Title: PMM, Phosphomannomutase, Arabidopsis thaliana [O80840]

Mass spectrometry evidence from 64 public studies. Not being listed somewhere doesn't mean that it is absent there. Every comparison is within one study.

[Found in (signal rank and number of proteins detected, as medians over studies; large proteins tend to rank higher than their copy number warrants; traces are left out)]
leaf epidermis	rank 410 of 3700 (1 study)
leaf epidermis (Arabidopsis thaliana with Fusarium graminearum)	rank 420 of 3600 (1 study)
root	rank 680 of 4800 (7 studies, 340 to 1100)
cell suspension culture	rank 690 of 4800 (1 study)
whole plant	rank 760 of 4600 (5 studies, 520 to 1500)
shoot	rank 910 of 4400 (5 studies, 670 to 1100)
seedling	rank 970 of 4000 (19 studies, middle half 750 to 1100)
seedling (Arabidopsis thaliana with Actinacidiphila cocklensis)	rank 790 of 2400 (1 study)
seedling (Arabidopsis thaliana with Actinacidiphila bryophytorum)	rank 790 of 2400 (1 study)
rosette	rank 930 of 3100 (4 studies, 650 to 1100)
leaf	rank 850 of 2500 (15 studies, middle half 570 to 1000)
mature pollen	rank 1100 of 3700 (1 study)
cultured cells	rank 1300 of 3500 (3 studies, 870 to 2300)
seed	rank 2200 of 7800 (1 study)
dry seed	rank 1700 of 2800 (1 study)

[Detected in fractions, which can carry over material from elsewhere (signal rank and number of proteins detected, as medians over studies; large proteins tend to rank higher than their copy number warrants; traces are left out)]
hypocotyl, cytosol	rank 130 of 2900 (1 study)
cell suspension culture, soluble fraction	rank 710 of 6000 (1 study)
leaf, apoplastic fluid	rank 370 of 1300 (1 study)
cotyledon, soluble fraction	rank 450 of 1800 (1 study)
seed, polysomes	rank 1800 of 6400 (1 study)

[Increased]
leaves of 28-day-old Arabidopsis thaliana plants | pNHP1 line vs wild type | 1.5× (n=3)
leaves of 28-day-old Arabidopsis thaliana plants | pNHP2 line vs wild type | 1.5× (n=3)
seeds of Arabidopsis thaliana Col-0 | 48 h vs 26 h after imbibition | 7.2× (n=3)
seedlings of Arabidopsis thaliana Col-0 | 150 mM NaCl for 2 days vs untreated, in Col-0 | 2× (n=3)

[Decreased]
Arabidopsis thaliana suspension cell cultures | phosphate vs phosphate-starved | 1.5× (n=4)

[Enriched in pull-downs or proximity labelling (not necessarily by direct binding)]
anti-GFP pull-downs from three-week-old Arabidopsis thaliana plants | SWP73B-YFP pull-down vs YFP-only control | 2.8× (n=6)

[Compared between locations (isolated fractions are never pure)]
Arabidopsis thaliana | purified trichomes vs trichome-depleted leaf | 5.3× lower (n=4)